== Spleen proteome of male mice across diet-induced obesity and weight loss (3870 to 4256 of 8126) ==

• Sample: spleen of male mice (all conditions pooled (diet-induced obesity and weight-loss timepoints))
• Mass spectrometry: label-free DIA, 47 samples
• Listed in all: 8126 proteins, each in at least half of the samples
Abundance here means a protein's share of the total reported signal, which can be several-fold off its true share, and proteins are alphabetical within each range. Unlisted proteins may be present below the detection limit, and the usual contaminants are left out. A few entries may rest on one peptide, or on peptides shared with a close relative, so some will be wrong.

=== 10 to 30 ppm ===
Aamdc; Aatf; Abcf2; Acot8; Adi1; Agfg2; Agpat2; Agrn; Ahctf1; Akap8l; Amacr; Anapc1; Apobr; Arb2a; Arhgef12; Arih2; Arl5a; Asap1; Asf1b; Ate1; Atg12; Axl; Bag3.
Bcl7c; Blnk; Bmp2k; Bnip3l; Brd2; Brd8; Bri3bp; Bud23; C5; Cacna2d1; Cactin; Calhm2; Camk1d; Cblb; Ccdc134; Ccdc88b; Ccnl1; Cd300a; Cd5; Cd84; Cdc42bpb; Cdc42se2; Cdk2ap1.
Cdk6; Celsr3; Cetn2; Cfd; Chid1; Chkb; Chmp2b; Chmp6; Chrac1; Clip1; Clptm1; Cmc2; Cnot7; Cog2; Cog5; Cog7; Col5a2; Commd10; Commd4; Commd5; Coq7; Csnk1g3; Ctdp1.
Ctdsp1; Ctsl; Cuedc2; Cwc27; Cystm1; Daxx; Ddx50; Dffb; Dhodh; Dhx30; Dhx58; Dido1; Dip2b; Dmd; Dnase1l1; Dock7; Dtd2; Ebf1; Eif4e2; Elf1; Elovl5; Endog; Enpp5.
Erp27; Exoc2; Exoc5; Extl3; F10; Fahd1; Fanci; Fblim1; Fbxo6; Fcer2; Fcgr3; Fgf1; Filip1l; Fkbp9; Fmo5; Fnbp4; FRRS1; Fut8; Fxyd1; Fzd1; Galt; Gamt; Gcdh.
Gga3; Gipc1; Gnmt; Golga3; Gopc; Gosr1; Gpkow; Gripap1; Gtf3c4; Guk1; Gys1; H2-Q10; Hdac10; Htt; Iba57; Ifitm1; Igkv2-112; Igkv5-48; Ikbkg; Il4i1; Ilkap; Impa2; Ints11.
IntS13; Iqsec1; Irf2bpl; Itsn1; Kdm2a; Kiaa2013; Kif11; Kpna4; Ktn1; Lgmn; Lims2; Lmod1; Lsg1; Ltbp1; Ly9; Marchf5; Mau2; Mbl1; Mcrip1; Mdc1; Mea1; Mecr; Met.
Mettl3; Mff; Mgat2; Mia3; Mindy3; Mknk1; Mme; Mrpl19; Mrpl22; Mrpl23; Mrpl24; Mrpl28; Mrpl32; Mrpl38; Mrpl39; Mrpl4; Mrpl40; Mrpl43; Mrpl44; Mrpl49; Mrpl58; Mrps31; Mrps5.
mt-Co3; Mta1; Mthfs; Mtif2; Mtmr12; Mtmr2; Mtpap; Mtx2; Mvb12a; Mycbp2; Myo6; Myo9a; Nacc1; Natd1; Ncdn; Nck2; Ndrg3; Ndufaf3; Ndufaf4; Ndufb1; Nfkbib; Nfya; Nhlrc3.
Noc3l; Noc4l; Nop9; Npr1; Nsmce1; Nt5c3b; Nudcd3; Nudt2; Nudt6; Nup188; Nup58; Nvl; Nxt1; Orm1; Osbpl11; Osbpl2; Ovca2; Oxr1; Oxsm; P01787 (Ig heavy chain V regions TEPC 15/S107/HPCM1/HPCM2/HPCM3); P01819 (Ig heavy chain V region MOPC 141); P10404 (MLV-related proviral Env polyprotein); Pank4.
Papss1; Parg; Pcnp; Pcnx2; Pdp1; Pecr; Pelo; Pi4k2a; Pip5k1c; Pirb; Pithd1; Pitpnm1; Pkn2; Plpp1; Pno1; Pola1; Pold3; Polr2d; Polr2j; Postn; Ppan; Ppp1r12b; Prkd1.
Prmt3; Psd4; Ptpn12; Ptpre; Pxn; Q8C3W1 (Uncharacterized protein C1orf198 homolog); Q8C5K5 (Uncharacterized protein CXorf38 homolog); Q8WUR0 (Protein C19orf12 homolog); Qtrt1; Rab3il1; Rai14; Ralgps2; Rars2; Rasa4; Rbm28; Rbp2; Rcl1; Rdh12; Reps1; Rfc1; Rgn; Rhot2; Rin3.
Ring1; Rmdn3; Rps6ka4; Saal1; Sco1; Sco2; Scrn3; Sdc4; Sdhaf4; Sec16a; Sec31b; Selenoi; Selenos; Serpina3n; Setd7; Sfr1; Shoc2; Siae; Slc12a9; Slc27a4; Slc43a3; Slc7a1; Smdt1.
Smpd4; Snf8; Soat1; Sorl1; Spag7; Spire1; Spout1; Srek1; Srpk1; Ss18; Stam2; Stbd1; Stim2; Stn1; Strn3; Strn4; Stx11; Stx18; Stx5; Sumf2; Suox; Suz12; Swi5.
Sybu; Syne1; Synj1; Taf9b; Tbc1d2b; Tbc1d5; Tbce; Tcf7; Tex10; Tfeb; Tfip11; Tgfbr1; Thbd; Thoc3; Thoc7; Tjp1; Tktl1; Tmem106b; Tmem115; Tmem247; Tom1l2; Tor1a; Tor1b.
Tpk1; Trappc11; Trim14; Trim59; Trip10; Trip13; Trmt10c; Trmt1l; Trmt6; Trrap; Tsc22d1; Tsr2; Tubb4a; Tubgcp3; Tvp23b; Txnl4a; Ubac1; Ubac2; Ubap2l; Ube2f; Ube2g2; Ubxn6; Uckl1.
Uhrf1; Utp20; Uvrag; Vps13a; Vps37b; Vps52; Vti1a; Washc3; Wdr33; Wdr48; Wfikkn2; Yipf5; Yrdc; Zfand6; Zg16; Znf638; Znf800; Znrd2; Zranb2.